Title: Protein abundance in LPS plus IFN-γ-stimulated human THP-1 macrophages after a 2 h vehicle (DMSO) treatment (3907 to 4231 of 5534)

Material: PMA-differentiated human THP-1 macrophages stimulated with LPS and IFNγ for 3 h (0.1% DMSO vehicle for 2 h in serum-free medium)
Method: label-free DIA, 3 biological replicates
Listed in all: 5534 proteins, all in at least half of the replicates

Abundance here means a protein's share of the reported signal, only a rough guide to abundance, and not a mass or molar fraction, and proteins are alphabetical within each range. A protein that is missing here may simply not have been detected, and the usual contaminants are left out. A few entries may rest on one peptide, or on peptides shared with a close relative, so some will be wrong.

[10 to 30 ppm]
AACS (Acetoacetyl-CoA synthetase)
ABI2 (Abl interactor 2)
ACBD6 (Acyl-CoA-binding domain-containing protein 6)
ACOT11 (Acyl-coenzyme A thioesterase 11)
ACSS1 (Acetyl-coenzyme A synthetase 2-like, mitochondrial)
ADAM15 (Disintegrin and metalloproteinase domain-containing protein 15)
AGMAT (Guanidino acid hydrolase, mitochondrial)
AGTRAP (Type-1 angiotensin II receptor-associated protein)
AKT2 (RAC-beta serine/threonine-protein kinase)
ALAS1 (5-aminolevulinate synthase, non-specific, mitochondrial)
ALDH5A1 (Succinate-semialdehyde dehydrogenase, mitochondrial)
ANXA8 (Annexin A8)
AP3S2 (AP-3 complex subunit sigma-2)
ARB2A (Cotranscriptional regulator ARB2A)
ATG4B (Cysteine protease ATG4B)
ATM (Serine-protein kinase ATM)
ATP11A (Phospholipid-transporting ATPase IH)
ATP13A3 (Polyamine-transporting ATPase 13A3)
ATP2A3 (Sarcoplasmic/endoplasmic reticulum calcium ATPase 3)
ATP2C1 (Calcium-transporting ATPase type 2C member 1)
BAG3 (BAG family molecular chaperone regulator 3)
BDH2 (Dehydrogenase/reductase SDR family member 6)
C1orf21 (Uncharacterized protein C1orf21)
CASP7 (Caspase-7)
CCNT1 (Cyclin-T1)
CD180 (CD180 antigen)
CD4 (T-cell surface glycoprotein CD4)
CD84 (SLAM family member 5)
CDCA2 (Cell division cycle-associated protein 2)
CDCA5 (Sororin)
CEP43 (Centrosomal protein 43)
CHMP2B (Charged multivesicular body protein 2b)
CLUH (Clustered mitochondria protein homolog)
COG7 (Conserved oligomeric Golgi complex subunit 7)
CYB5R4 (Cytochrome b5 reductase 4)
CYLD (Ubiquitin carboxyl-terminal hydrolase CYLD)
CYTH1 (Cytohesin-1)
DDX55 (ATP-dependent RNA helicase DDX55)
DECR2 (Peroxisomal 2,4-dienoyl-CoA reductase [(3E)-enoyl-CoA-producing])
DHX37 (Probable ATP-dependent RNA helicase DHX37)
DTNA (Dystrobrevin alpha)
DYRK1A (Dual specificity tyrosine-phosphorylation-regulated kinase 1A)
ELP3 (Elongator complex protein 3)
EXOC5 (Exocyst complex component 5)
EXOC7 (Exocyst complex component 7)
FADS1 (Acyl-CoA (8-3)-desaturase)
FAM20B (Glycosaminoglycan xylosylkinase)
FKBP7 (Peptidyl-prolyl cis-trans isomerase FKBP7)
FLI1 (Friend leukemia integration 1 transcription factor)
FN3K (Fructosamine-3-kinase)
GALK2 (N-acetylgalactosamine kinase)
GFM2 (Ribosome-releasing factor 2, mitochondrial)
GIPC1 (PDZ domain-containing protein GIPC1)
GLE1 (mRNA export factor GLE1)
HAUS1 (HAUS augmin-like complex subunit 1)
HAUS5 (HAUS augmin-like complex subunit 5)
HERC4 (Probable E3 ubiquitin-protein ligase HERC4)
INSR (Insulin receptor)
INTS11 (Integrator complex subunit 11)
INTS8 (Integrator complex subunit 8)
ITCH (E3 ubiquitin-protein ligase Itchy homolog)
ITFG1 (T-cell immunomodulatory protein)
KANK2 (KN motif and ankyrin repeat domain-containing protein 2)
KAT8 (Histone acetyltransferase KAT8)
KIAA0319L (Dyslexia-associated protein KIAA0319-like protein)
KIAA2013 (Uncharacterized protein KIAA2013)
LAGE3 (EKC/KEOPS complex subunit LAGE3)
LRCH3 (DISP complex protein LRCH3)
MACROH2A2 (Core histone macro-H2A.2)
MCEE (Methylmalonyl-CoA epimerase, mitochondrial)
MCL1 (Induced myeloid leukemia cell differentiation protein Mcl-1)
METTL1 (tRNA (guanine-N(7)-)-methyltransferase)
METTL14 (N(6)-adenosine-methyltransferase non-catalytic subunit METTL14)
METTL2B (tRNA N(3)-cytidine methyltransferase METTL2B)
MITF (Microphthalmia-associated transcription factor)
MRPL34 (Large ribosomal subunit protein bL34m)
MTARC1 (Mitochondrial amidoxime-reducing component 1)
MTRR (Methionine synthase reductase)
NAA35 (N-alpha-acetyltransferase 35, NatC auxiliary subunit)
NBEAL2 (Neurobeachin-like protein 2)
NFATC1 (Nuclear factor of activated T-cells, cytoplasmic 1)
NFKBIE (NF-kappa-B inhibitor epsilon)
NOL12 (Nucleolar protein 12)
NOTCH2 (Neurogenic locus notch homolog protein 2)
NPC1 (NPC intracellular cholesterol transporter 1)
NR2C2AP (Nuclear receptor 2C2-associated protein)
NUDT18 (8-oxo-dGDP phosphatase NUDT18)
OGA (Protein O-GlcNAcase)
PDXP (Chronophin)
PEX3 (Peroxisomal biogenesis factor 3)
PFKFB4 (6-phosphofructo-2-kinase/fructose-2,6-bisphosphatase 4)
PHF3 (PHD finger protein 3)
PI4KA (Phosphatidylinositol 4-kinase alpha)
PIEZO1 (Piezo-type mechanosensitive ion channel component 1)
PNISR (Arginine/serine-rich protein PNISR)
POGLUT1 (Protein O-glucosyltransferase 1)
POMK (Protein O-mannose kinase)
PPIP5K1 (Inositol hexakisphosphate and diphosphoinositol-pentakisphosphate kinase 1)
PSMB5 (Proteasome subunit beta type-5)
PTDSS2 (Phosphatidylserine synthase 2)
PTK2 (Focal adhesion kinase 1)
PUM2 (Pumilio homolog 2)
RASA2 (Ras GTPase-activating protein 2)
RASAL2 (Ras GTPase-activating protein nGAP)
RGS14 (Regulator of G-protein signaling 14)
RMC1 (Regulator of MON1-CCZ1 complex)
RND3 (Rho-related GTP-binding protein RhoE)
RNF31 (E3 ubiquitin-protein ligase RNF31)
RPS6KB1 (Ribosomal protein S6 kinase beta-1)
RPUSD3 (Mitochondrial mRNA pseudouridine synthase RPUSD3)
RUNX1 (Runt-related transcription factor 1)
RXRA (Retinoic acid receptor RXR-alpha)
SKA1 (SKA complex subunit 1)
SLC27A1 (Long-chain fatty acid transport protein 1)
SLC38A10 (Solute carrier family 38 member 10)
SLC4A2 (Anion exchange protein 2)
SLU7 (Pre-mRNA-splicing factor SLU7)
SMARCAD1 (SWI/SNF-related matrix-associated actin-dependent regulator of chromatin subfamily A containing DEAD/H box 1)
SMPDL3A (Cyclic GMP-AMP phosphodiesterase SMPDL3A)
SMYD3 (Histone-lysine N-methyltransferase SMYD3)
STK11IP (Serine/threonine-protein kinase 11-interacting protein)
STRBP (Spermatid perinuclear RNA-binding protein)
TAF10 (Transcription initiation factor TFIID subunit 10)
TAF9B (Transcription initiation factor TFIID subunit 9B)
TBP (TATA-box-binding protein)
TELO2 (Telomere length regulation protein TEL2 homolog)
TIGAR (Fructose-2,6-bisphosphatase TIGAR)
TJP2 (Tight junction protein 2)
TMEM160 (Transmembrane protein 160)
TMEM222 (Transmembrane protein 222)
TMEM63A (Mechanosensitive cation channel TMEM63A)
TRIM56 (E3 ubiquitin-protein ligase TRIM56)
TRMT5 (tRNA (guanine(37)-N(1))-methyltransferase)
TTI2 (TELO2-interacting protein 2)
TUT1 (Speckle targeted PIP5K1A-regulated poly(A) polymerase)
UBE4B (Ubiquitin conjugation factor E4 B)
UBP1 (Upstream-binding protein 1)
UEVLD (Ubiquitin-conjugating enzyme E2 variant 3)
UFSP2 (Ufm1-specific protease 2)
UNC119 (Protein unc-119 homolog A)
URB1 (Nucleolar pre-ribosomal-associated protein 1)
USP19 (Ubiquitin carboxyl-terminal hydrolase 19)
VAMP4 (Vesicle-associated membrane protein 4)
VEZF1 (Vascular endothelial zinc finger 1)
VPS39 (Vam6/Vps39-like protein)
VRK3 (Serine/threonine-protein kinase VRK3)
XIRP1 (Xin actin-binding repeat-containing protein 1)
ZCCHC3 (Zinc finger CCHC domain-containing protein 3)
ZDHHC13 (Palmitoyltransferase ZDHHC13)
ZNF281 (Zinc finger protein 281)
ZNF512B (Zinc finger protein 512B)
ZNF800 (Zinc finger protein 800)
ZWILCH (Protein zwilch homolog)

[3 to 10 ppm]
AAGAB (Alpha- and gamma-adaptin-binding protein p34)
AAR2 (Protein AAR2 homolog)
ABCB1 (ATP-dependent translocase ABCB1)
ABT1 (Activator of basal transcription 1)
ADGRE2 (Adhesion G protein-coupled receptor E2)
AFF4 (AF4/FMR2 family member 4)
AGAP3 (Arf-GAP with GTPase, ANK repeat and PH domain-containing protein 3)
AOC1 (Diamine oxidase [copper-containing])
ARFRP1 (ADP-ribosylation factor-related protein 1)
ARHGAP35 (Rho GTPase-activating protein 35)
ARK2N (Protein ARK2N)
ARL14EP (ARL14 effector protein)
ARL2BP (ADP-ribosylation factor-like protein 2-binding protein)
ARMC9 (LisH domain-containing protein ARMC9)
ATF2 (Cyclic AMP-dependent transcription factor ATF-2)
ATPAF1 (ATP synthase mitochondrial F1 complex assembly factor 1)
AVEN (Cell death regulator Aven)
BCL9L (B-cell CLL/lymphoma 9-like protein)
BLOC1S3 (Biogenesis of lysosome-related organelles complex 1 subunit 3)
BLOC1S6 (Biogenesis of lysosome-related organelles complex 1 subunit 6)
CALHM6 (Calcium homeostasis modulator protein 6)
CAMK2G (Calcium/calmodulin-dependent protein kinase type II subunit gamma)
CAPN7 (Calpain-7)
CARD8 (Caspase recruitment domain-containing protein 8)
CBLL1 (E3 ubiquitin-protein ligase Hakai)
CBX4 (E3 SUMO-protein ligase CBX4)
CCDC97 (Coiled-coil domain-containing protein 97)
CCNA2 (Cyclin-A2)
CCNH (Cyclin-H)
CDC27 (Cell division cycle protein 27 homolog)
CENPC (Centromere protein C)
CNOT7 (CCR4-NOT transcription complex subunit 7)
COMMD5 (COMM domain-containing protein 5)
DAPP1 (Dual adapter for phosphotyrosine and 3-phosphotyrosine and 3-phosphoinositide)
DCAF5 (DDB1- and CUL4-associated factor 5)
DHX16 (Pre-mRNA-splicing factor ATP-dependent RNA helicase DHX16)
DNAAF5 (Dynein axonemal assembly factor 5)
EIF2AK4 (eIF-2-alpha kinase GCN2)
EXO5 (Exonuclease V)
FAM114A1 (Protein NOXP20)
FANCD2 (Fanconi anemia group D2 protein)
FCF1 (rRNA-processing protein FCF1 homolog)
FOXK2 (Forkhead box protein K2)
FPGT (Fucose-1-phosphate guanylyltransferase)
FXR2 (RNA-binding protein FXR2)
GCC2 (GRIP and coiled-coil domain-containing protein 2)
GEMIN4 (Gem-associated protein 4)
GINS3 (DNA replication complex GINS protein PSF3)
GLT8D1 (Glycosyltransferase 8 domain-containing protein 1)
GMEB1 (Glucocorticoid modulatory element-binding protein 1)
GNL1 (Guanine nucleotide-binding protein-like 1)
GNPDA2 (Glucosamine-6-phosphate deaminase 2)
GRAMD1A (Protein Aster-A)
HAUS3 (HAUS augmin-like complex subunit 3)
HDHD3 (Haloacid dehalogenase-like hydrolase domain-containing protein 3)
HELB (DNA helicase B)
HERC5 (E3 ISG15--protein ligase HERC5)
ICOSLG (ICOS ligand)
IKBKE (Inhibitor of nuclear factor kappa-B kinase subunit epsilon)
IL10RB (Interleukin-10 receptor subunit beta)
IQGAP3 (Ras GTPase-activating-like protein IQGAP3)
IRAK3 (Interleukin-1 receptor-associated kinase 3)
KDM5C (Lysine-specific demethylase 5C)
KEAP1 (Kelch-like ECH-associated protein 1)
KIDINS220 (Kinase D-interacting substrate of 220 kDa)
KNTC1 (Kinetochore-associated protein 1)
LIMK2 (LIM domain kinase 2)
LPCAT4 (Lysophospholipid acyltransferase LPCAT4)
LPGAT1 (Acyl-CoA:lysophosphatidylglycerol acyltransferase 1)
MAGEB2 (Melanoma-associated antigen B2)
MAN2A1 (Alpha-mannosidase 2)
MAP2K4 (Dual specificity mitogen-activated protein kinase kinase 4)
MAST2 (Microtubule-associated serine/threonine-protein kinase 2)
MED24 (Mediator of RNA polymerase II transcription subunit 24)
MED27 (Mediator of RNA polymerase II transcription subunit 27)
MED29 (Mediator of RNA polymerase II transcription subunit 29)
MGA (MAX gene-associated protein)
MKLN1 (Muskelin)
MKNK1 (MAP kinase-interacting serine/threonine-protein kinase 1)
MMS19 (MMS19 nucleotide excision repair protein homolog)
MON2 (Protein MON2 homolog)
MRAS (Ras-related protein M-Ras)
MRFAP1 (MORF4 family-associated protein 1)
MTERF3 (Transcription termination factor 3, mitochondrial)
MTF2 (Metal-response element-binding transcription factor 2)
MTFR1L (Mitochondrial fission regulator 1-like)
NAA30 (N-alpha-acetyltransferase 30)
NCAM2 (Neural cell adhesion molecule 2)
NDUFAF1 (Complex I intermediate-associated protein 30, mitochondrial)
NDUFAF6 (NADH dehydrogenase (ubiquinone) complex I, assembly factor 6)
NEDD1 (Protein NEDD1)
NOCT (Nocturnin)
NOP9 (Nucleolar protein 9)
NRBF2 (Nuclear receptor-binding factor 2)
NSMCE2 (E3 SUMO-protein ligase NSE2)
NUDT14 (Uridine diphosphate glucose pyrophosphatase NUDT14)
NUDT4 (Diphosphoinositol polyphosphate phosphohydrolase 2)
OCIAD2 (OCIA domain-containing protein 2)
OGFOD3 (2-oxoglutarate and iron-dependent oxygenase domain-containing protein 3)
OPTN (Optineurin)
OSBPL3 (Oxysterol-binding protein-related protein 3)
OTUD4 (OTU domain-containing protein 4)
PALS2 (Protein PALS2)
PANK4 (4'-phosphopantetheine phosphatase)
PCIF1 (mRNA (2'-O-methyladenosine-N(6)-)-methyltransferase)
PCLAF (PCNA-associated factor)
PCNT (Pericentrin)
PEX1 (Peroxisomal ATPase PEX1)
PHYKPL (5-phosphohydroxy-L-lysine phospho-lyase)
PIK3AP1 (Phosphoinositide 3-kinase adapter protein 1)
PIP4P1 (Type 1 phosphatidylinositol 4,5-bisphosphate 4-phosphatase)
PIP5K1C (Phosphatidylinositol 4-phosphate 5-kinase type-1 gamma)
PLA2G4C (Cytosolic phospholipase A2 gamma)
PLBD2 (Putative phospholipase B-like 2)
POLB (DNA polymerase beta)
POLR2I (DNA-directed RNA polymerase II subunit RPB9)
POLR3B (DNA-directed RNA polymerase III subunit RPC2)
POMP (Proteasome maturation protein)
PRKACB (cAMP-dependent protein kinase catalytic subunit beta)
PSMF1 (Proteasome inhibitor PI31 subunit)
PXK (PX domain-containing protein kinase-like protein)
QSOX2 (Sulfhydryl oxidase 2)
RAB43 (Ras-related protein Rab-43)
RASAL3 (RAS protein activator like-3)
RCCD1 (RCC1 domain-containing protein 1)
RHBDF2 (Inactive rhomboid protein 2)
RILPL2 (RILP-like protein 2)
RIOX1 (Ribosomal oxygenase 1)
RPAP1 (RNA polymerase II-associated protein 1)
RSBN1L (Lysine-specific demethylase RSBN1L)
SDR39U1 (Epimerase family protein SDR39U1)
SECISBP2L (Selenocysteine insertion sequence-binding protein 2-like)
SETX (Probable helicase senataxin)
SIGLEC7 (Sialic acid-binding Ig-like lectin 7)
SLC25A12 (Electrogenic aspartate/glutamate antiporter SLC25A12, mitochondrial)
SLC39A11 (Zinc transporter ZIP11)
SNIP1 (Smad nuclear-interacting protein 1)
SPAG1 (Sperm-associated antigen 1)
SPAST (Spastin)
STK38L (Serine/threonine-protein kinase 38-like)
SUMF1 (Formylglycine-generating enzyme)
SYF2 (Pre-mRNA-splicing factor SYF2)
TAB2 (TGF-beta-activated kinase 1 and MAP3K7-binding protein 2)
TAF2 (Transcription initiation factor TFIID subunit 2)
TANGO2 (Transport and Golgi organization protein 2 homolog)
TAOK2 (Serine/threonine-protein kinase TAO2)
TARBP1 (tRNA (guanosine(18)-2'-O)-methyltransferase TARBP1)
TBC1D22A (TBC1 domain family member 22A)
TBC1D23 (TBC1 domain family member 23)
TGFBR1 (TGF-beta receptor type-1)
TIMM17B (Mitochondrial import inner membrane translocase subunit Tim17-B)
TMBIM1 (Protein lifeguard 3)
TMEM11 (Transmembrane protein 11, mitochondrial)
TMEM164 (Transmembrane protein 164)
TMEM181 (Transmembrane protein 181)
TMEM87A (Transmembrane protein 87A)
TP53BP2 (Apoptosis-stimulating of p53 protein 2)
TRAPPC13 (Trafficking protein particle complex subunit 13)
TTC39B (Tetratricopeptide repeat protein 39B)
TXLNB (Beta-taxilin)
UAP1 (UDP-N-acetylhexosamine pyrophosphorylase)
UBE2G1 (Ubiquitin-conjugating enzyme E2 G1)
UBE2T (Ubiquitin-conjugating enzyme E2 T)
URB2 (Unhealthy ribosome biogenesis protein 2 homolog)
UVRAG (UV radiation resistance-associated gene protein)
VPS37B (Vacuolar protein sorting-associated protein 37B)
YPEL5 (Protein yippee-like 5)
YRDC (Threonylcarbamoyl-AMP synthase)
ZFP36 (mRNA decay activator protein ZFP36)
ZFTRAF1 (Zinc finger TRAF-type-containing protein 1)
ZNF106 (Zinc finger protein 106)
ZNF593 (Zinc finger protein 593)